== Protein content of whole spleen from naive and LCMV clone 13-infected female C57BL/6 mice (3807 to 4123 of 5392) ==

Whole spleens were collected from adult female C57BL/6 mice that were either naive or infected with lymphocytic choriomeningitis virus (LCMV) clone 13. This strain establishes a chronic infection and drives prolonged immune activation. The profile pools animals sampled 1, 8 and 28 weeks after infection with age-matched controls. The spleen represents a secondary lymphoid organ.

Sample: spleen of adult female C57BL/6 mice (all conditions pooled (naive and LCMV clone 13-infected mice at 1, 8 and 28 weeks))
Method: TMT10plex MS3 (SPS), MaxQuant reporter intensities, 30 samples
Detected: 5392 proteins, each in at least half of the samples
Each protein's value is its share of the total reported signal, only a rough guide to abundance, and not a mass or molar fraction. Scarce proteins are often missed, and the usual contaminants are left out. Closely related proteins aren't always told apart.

Fcer1g [P20491]: 11 ppm; Mrps26 [Q80ZS3]: 11 ppm; Ndufa11 [Q9D8B4]: 11 ppm; Cdkn1b [P46414]: 11 ppm; Ncoa3 [O09000]: 11 ppm; Frmd8 [Q3UFK8]: 11 ppm; Hycc1 [Q6P9N1]: 11 ppm; Pax5 [Q02650]: 11 ppm; Slc9a1 [Q61165]: 11 ppm; Ercc3 [P49135]: 11 ppm; Gnpnat1 [Q9JK38]: 11 ppm; Eml1 [Q05BC3]: 11 ppm; Slu7 [Q8BHJ9]: 11 ppm; Mphosph6 [Q9D1Q1]: 11 ppm; LRWD1 [Q8BUI3]: 11 ppm; Rmc1 [Q8VC42]: 11 ppm.
Wipf1 [Q8K1I7]: 11 ppm; Trim14 [Q8BVW3]: 11 ppm; Praf2 [Q9JIG8]: 11 ppm; Sco1 [Q5SUC9]: 11 ppm; Znf830 [Q8R1N0]: 11 ppm; Ltbp2 [O08999]: 11 ppm; Taco1 [Q8K0Z7]: 11 ppm; Ing4 [Q8C0D7]: 11 ppm; Fam136a [Q9CR98]: 11 ppm; Tbc1d10a [P58802]: 11 ppm; Mrpl2 [Q9D773]: 11 ppm; Pofut2 [Q8VHI3]: 11 ppm; Commd6 [Q3V4B5]: 11 ppm; Slc16a10 [Q3U9N9]: 11 ppm; Tecpr1 [Q80VP0]: 11 ppm; Lipe [P54310]: 11 ppm.
Abraxas1 [Q8BPZ8]: 11 ppm; Ctsl [P06797]: 11 ppm; Pgghg [Q8BP56]: 11 ppm; Rdh12 [Q8BYK4]: 11 ppm; Kat8 [Q9D1P2]: 11 ppm; Q6PIU9 (Uncharacterized protein FLJ45252 homolog): 11 ppm; Pank4 [Q80YV4]: 11 ppm; Slamf1 [Q9QUM4]: 11 ppm; Mmp8 [O70138]: 11 ppm; Fhip2a [Q8CDM8]: 11 ppm; Arid4b [A2CG63]: 11 ppm; Sec24a [Q3U2P1]: 11 ppm; Plcb3 [P51432]: 11 ppm; P01645 (Ig kappa chain V-V region HP 93G7): 11 ppm; Suox [Q8R086]: 11 ppm; Prg2 [Q61878]: 11 ppm.
Bid [P70444]: 11 ppm; Rabepk [Q8VCH5]: 11 ppm; Aamdc [Q8R0P4]: 11 ppm; Chmp5 [Q9D7S9]: 11 ppm; Sec61g [P60060]: 11 ppm; Jpt1 [P97825]: 11 ppm; Axl [Q00993]: 11 ppm; Pola2 [P33611]: 11 ppm; Ddx50 [Q99MJ9]: 11 ppm; Cyp2s1 [Q9DBX6]: 11 ppm; Commd10 [Q8JZY2]: 11 ppm; Stam [P70297]: 11 ppm; Aim2 [Q91VJ1]: 11 ppm; Sirt7 [Q8BKJ9]: 11 ppm; Rprd2 [Q6NXI6]: 11 ppm; Chp1 [P61022]: 11 ppm.
Ralgapa1 [Q6GYP7]: 11 ppm; Setd1a [E9PYH6]: 11 ppm; Cd2bp2 [Q9CWK3]: 11 ppm; Dnajb5 [O89114]: 11 ppm; Efhd1 [Q9D4J1]: 11 ppm; Tp53rkb [Q99PW4]: 11 ppm; Trmt10c [Q3UFY8]: 11 ppm; Saal1 [Q9D2C2]: 11 ppm; Lmf2 [Q8C3X8]: 11 ppm; Dffb [O54788]: 11 ppm; Ankle2 [Q6P1H6]: 11 ppm; Ifit2 [Q64112]: 10 ppm; Shfl [Q8CAK3]: 10 ppm; Rnf31 [Q924T7]: 10 ppm; Atpaf2 [Q91YY4]: 10 ppm; Celf1 [P28659]: 10 ppm.
Gdpd1 [Q9CRY7]: 10 ppm; Acad10 [Q8K370]: 10 ppm; Col6a5 [A6H584]: 10 ppm; Cryzl2 [Q3UNZ8]: 10 ppm; Alox5 [P48999]: 10 ppm; Ppip5k2 [Q6ZQB6]: 10 ppm; Ldah [Q8BVA5]: 10 ppm; Thg1l [Q9CY52]: 10 ppm; Polr1c [P52432]: 10 ppm; Ces2c [Q91WG0]: 10 ppm; Nadk2 [Q8C5H8]: 10 ppm; Brap [Q99MP8]: 10 ppm; Mrpl12 [Q9DB15]: 10 ppm; Rbm7 [Q9CQT2]: 10 ppm; Timm17b [Q9Z0V7]: 10 ppm; Stxbp5 [Q8K400]: 10 ppm.
Akr1e2 [Q9DCT1]: 10 ppm; Maip1 [Q8BHE8]: 10 ppm; Acad8 [Q9D7B6]: 10 ppm; Nmd3 [Q99L48]: 10 ppm; Rbl2 [Q64700]: 10 ppm; Syf2 [Q9D198]: 10 ppm; Vps53 [Q8CCB4]: 10 ppm; Oplah [Q8K010]: 10 ppm; Nip7 [Q9CXK8]: 10 ppm; Akap9 [Q70FJ1]: 10 ppm; Nup35 [Q8R4R6]: 10 ppm; Setd2 [E9Q5F9]: 10 ppm; Dhcr7 [O88455]: 10 ppm; Mtmr9 [Q9Z2D0]: 10 ppm; Trim12a [Q99PQ1]: 10 ppm; Palm [Q9Z0P4]: 10 ppm.
Nif3l1 [Q9EQ80]: 10 ppm; Smpd4 [Q6ZPR5]: 10 ppm; Jade2 [Q6ZQF7]: 10 ppm; Yars2 [Q8BYL4]: 10 ppm; Cwc25 [Q9DBF7]: 10 ppm; Kif1b/Kif1a [Q60575]: 10 ppm; Dpt [Q9QZZ6]: 10 ppm; Cxxc1 [Q9CWW7]: 10 ppm; Tmem97 [Q8VD00]: 10 ppm; Rgs3 [Q9DC04]: 10 ppm; Thoc6 [Q5U4D9]: 10 ppm; Dnttip1 [Q99LB0]: 10 ppm; Ube4a [E9Q735]: 10 ppm; Terf2ip [Q91VL8]: 10 ppm; Abhd11 [Q8K4F5]: 10 ppm; Atp5mf [P56135]: 10 ppm.
Mrpl16 [Q99N93]: 9.9 ppm; Pitpnc1 [Q8K4R4]: 9.9 ppm; Rasip1 [Q3U0S6]: 9.9 ppm; Gtf3c1 [Q8K284]: 9.9 ppm; Jak2 [Q62120]: 9.9 ppm; Casp7 [P97864]: 9.9 ppm; Pofut1 [Q91ZW2]: 9.9 ppm; Brd8 [Q8R3B7]: 9.9 ppm; Eif2b2 [Q99LD9]: 9.8 ppm; Tsr2 [Q8C8T8]: 9.8 ppm; Kiaa0513 [Q8R0A7]: 9.8 ppm; Tmem115 [Q9WUH1]: 9.8 ppm; Eif2b5 [Q8CHW4]: 9.8 ppm; Caap1 [Q8VDY9]: 9.8 ppm; Pno1 [Q9CPS7]: 9.8 ppm; Cog1 [Q9Z160]: 9.8 ppm.
Cep135 [Q6P5D4]: 9.8 ppm; Pgam2 [O70250]: 9.7 ppm; Adgre4 [Q91ZE5]: 9.7 ppm; Entpd5 [Q9WUZ9]: 9.7 ppm; Terf2 [O35144]: 9.7 ppm; Dennd4b [Q3U1Y4]: 9.7 ppm; Themis [Q8BGW0]: 9.7 ppm; Vps8 [Q0P5W1]: 9.7 ppm; Tmem230 [Q8CIB6]: 9.7 ppm; Epb41l1 [Q9Z2H5]: 9.6 ppm; Zcchc17 [Q9ESX4]: 9.6 ppm; Gzmb [P04187]: 9.6 ppm; Gramd4 [Q8CB44]: 9.6 ppm; Ttc27 [Q8CD92]: 9.6 ppm; Rrp8 [Q9DB85]: 9.6 ppm; Znf423/Znf521 [Q80TS5]: 9.6 ppm.
Sod3 [O09164]: 9.6 ppm; Ythdc2 [B2RR83]: 9.6 ppm; Hpse [Q6YGZ1]: 9.6 ppm; Fyco1 [Q8VDC1]: 9.5 ppm; Nxt1 [Q9QZV9]: 9.5 ppm; Fchsd2 [Q3USJ8]: 9.5 ppm; Kdm5a [Q3UXZ9]: 9.5 ppm; Atp2c1 [Q80XR2]: 9.5 ppm; Cog5 [Q8C0L8]: 9.5 ppm; Osbpl2 [Q8BX94]: 9.5 ppm; Ankrd17 [Q99NH0]: 9.5 ppm; Rps6kb1/Rps6kb2 [Q8BSK8]: 9.5 ppm; Nsmaf [O35242]: 9.5 ppm; Orm1 [Q60590]: 9.5 ppm; Lrch1 [P62046]: 9.5 ppm; Vma22 [Q8VE99]: 9.5 ppm.
Ndufaf7 [Q9CWG8]: 9.4 ppm; Ints6 [Q6PCM2]: 9.4 ppm; Siglec10 [Q80ZE3]: 9.4 ppm; Lnpk [Q7TQ95]: 9.4 ppm; Psmg2 [Q9EST4]: 9.4 ppm; Map3k5 [O35099]: 9.4 ppm; Adap2 [Q8R2V5]: 9.4 ppm; Spart [Q8R1X6]: 9.4 ppm; Emb [P21995]: 9.4 ppm; Cep57 [Q8CEE0]: 9.4 ppm; Nsd3 [Q6P2L6]: 9.4 ppm; Snrnp27 [Q8K194]: 9.3 ppm; Sfr1 [Q8BP27]: 9.3 ppm; Tut1 [Q8R3F9]: 9.3 ppm; Agfg1 [Q8K2K6]: 9.3 ppm; Atp11c [Q9QZW0]: 9.3 ppm.
Sla [Q60898]: 9.3 ppm; Chmp3 [Q9CQ10]: 9.3 ppm; Khdrbs3 [Q9R226]: 9.3 ppm; Ipo8 [Q7TMY7]: 9.3 ppm; Coa7 [Q921H9]: 9.3 ppm; Dimt1 [Q9D0D4]: 9.2 ppm; Ap3s1 [Q9DCR2]: 9.2 ppm; Ccdc86 [Q9JJ89]: 9.2 ppm; Rabggtb [P53612]: 9.2 ppm; Gtf2e2 [Q9D902]: 9.2 ppm; Camk2g [Q923T9]: 9.2 ppm; Cd19 [P25918]: 9.2 ppm; Dcaf1 [Q80TR8]: 9.2 ppm; Mrps5 [Q99N87]: 9.2 ppm; Llph [Q9D945]: 9.2 ppm; Tlk1 [Q8C0V0]: 9.2 ppm.
Tmem192 [Q9CXT7]: 9.1 ppm; Cpne2 [P59108]: 9.1 ppm; Yipf3 [Q3UDR8]: 9.1 ppm; Irf9 [Q61179]: 9.1 ppm; Fuca1 [Q99LJ1]: 9.1 ppm; P01666 (Ig kappa chain V-III region PC 7183): 9.1 ppm; Dennd2d [Q91VV4]: 9.1 ppm; Chuk [Q60680]: 9.1 ppm; Ngdn [Q9DB96]: 9.1 ppm; Nubp2 [Q9R061]: 9.1 ppm; IntS13 [Q8QZV7]: 9.1 ppm; Urb1 [Q571H0]: 9.1 ppm; Amacr [O09174]: 9.1 ppm; Mepce [Q8K3A9]: 9.1 ppm; Wdr55 [Q9CX97]: 9.1 ppm; Pou2f1 [P25425]: 9 ppm.
Ccdc90b [Q8C3X2]: 9 ppm; Pycr1 [Q922W5]: 9 ppm; Rbp1 [Q00915]: 9 ppm; Micu2 [Q8CD10]: 9 ppm; Spi1 [P17433]: 9 ppm; Arsa [P50428]: 9 ppm; Gcat [O88986]: 9 ppm; Ccnh [Q61458]: 9 ppm; Pik3cg [Q9JHG7]: 9 ppm; Pi4kb [Q8BKC8]: 9 ppm; Tmem87a [Q8BXN9]: 9 ppm; Spg7 [Q3ULF4]: 9 ppm; Cpsf4 [Q8BQZ5]: 8.9 ppm; Pole3 [Q9JKP7]: 8.9 ppm; Hnmt [Q91VF2]: 8.9 ppm; Cisd3 [B1AR13]: 8.9 ppm.
P2ry14 [Q9ESG6]: 8.9 ppm; Rrp1b [Q91YK2]: 8.9 ppm; Phf10 [Q9D8M7]: 8.9 ppm; Polr3b [P59470]: 8.9 ppm; Spryd4 [Q91WK1]: 8.9 ppm; Etnk1 [Q9D4V0]: 8.8 ppm; Luzp1 [Q8R4U7]: 8.8 ppm; Pcnt [P48725]: 8.8 ppm; Phkb [Q7TSH2]: 8.8 ppm; P10404 (MLV-related proviral Env polyprotein): 8.8 ppm; Vamp5 [Q9Z2P8]: 8.8 ppm; Imp4 [Q8VHZ7]: 8.8 ppm; Prkrip1 [Q9CWV6]: 8.8 ppm; Hscb [Q8K3A0]: 8.8 ppm; Slc12a4 [Q9JIS8]: 8.8 ppm; Matn2 [O08746]: 8.8 ppm.
Kyat1 [Q8BTY1]: 8.8 ppm; Ube2r2 [Q6ZWZ2]: 8.8 ppm; Ep400 [Q8CHI8]: 8.8 ppm; Mrpl15 [Q9CPR5]: 8.8 ppm; Supt4h1b/Supt4h1a [Q9Z199]: 8.7 ppm; Sephs2 [P97364]: 8.7 ppm; Ythdc1 [E9Q5K9]: 8.7 ppm; Pafah1b2 [Q61206]: 8.7 ppm; Hccs [P53702]: 8.7 ppm; Lifr [P42703]: 8.7 ppm; Psmg3 [Q9CZH3]: 8.6 ppm; Cux1 [P70403]: 8.6 ppm; Mapkapk3 [Q3UMW7]: 8.6 ppm; Tmsb10 [Q6ZWY8]: 8.6 ppm; Setd3 [Q91WC0]: 8.6 ppm; Rab30 [Q923S9]: 8.6 ppm.
Lgalsl [Q8VED9]: 8.6 ppm; Suz12 [Q80U70]: 8.6 ppm; Ubr7 [Q8BU04]: 8.6 ppm; Ilvbl [Q8BU33]: 8.6 ppm; Kif11 [Q6P9P6]: 8.6 ppm; Steap3 [Q8CI59]: 8.5 ppm; Nfia/Nfib [Q02780]: 8.5 ppm; Nubp1 [Q9R060]: 8.5 ppm; rp9 [P97762]: 8.5 ppm; Nrp1 [P97333]: 8.5 ppm; Msto1 [Q2YDW2]: 8.5 ppm; Cog8 [Q9JJA2]: 8.5 ppm; Tram2 [Q924Z5]: 8.5 ppm; Pfdn5 [Q9WU28]: 8.5 ppm; Ube3c [Q80U95]: 8.5 ppm; Dmtn [Q9WV69]: 8.5 ppm.
Fkbp9 [Q9Z247]: 8.5 ppm; Polr1f [Q78WZ7]: 8.5 ppm; Cryab [P23927]: 8.4 ppm; Elf1 [Q60775]: 8.4 ppm; Phf14 [Q9D4H9]: 8.4 ppm; Mix23 [Q8R3Q6]: 8.4 ppm; Nfic [P70255]: 8.4 ppm; Nedd4l [Q8CFI0]: 8.4 ppm; Mrpl40 [Q9Z2Q5]: 8.4 ppm; Imp3 [Q921Y2]: 8.4 ppm; Bcl10 [Q9Z0H7]: 8.4 ppm; Sts [P50427]: 8.4 ppm; Gigyf2 [Q6Y7W8]: 8.4 ppm; Prkab1 [Q9R078]: 8.4 ppm; Cops7a [Q9CZ04]: 8.4 ppm; Cd40 [P27512]: 8.4 ppm.
Iba57 [Q8CAK1]: 8.4 ppm; Sh2d3c [Q9QZS8]: 8.4 ppm; Impact [O55091]: 8.4 ppm; Trmt112 [Q9DCG9]: 8.4 ppm; Gtf3c2 [Q8BL74]: 8.3 ppm; Wdr4 [Q9EP82]: 8.3 ppm; L3hypdh [Q9CXA2]: 8.3 ppm; Cox15 [Q8BJ03]: 8.3 ppm; Atp6v1g1 [Q9CR51]: 8.3 ppm; Mrpl39 [Q9JKF7]: 8.3 ppm; Dlg2 [Q91XM9]: 8.3 ppm; Wdr77 [Q99J09]: 8.3 ppm; Srpk2 [O54781]: 8.3 ppm.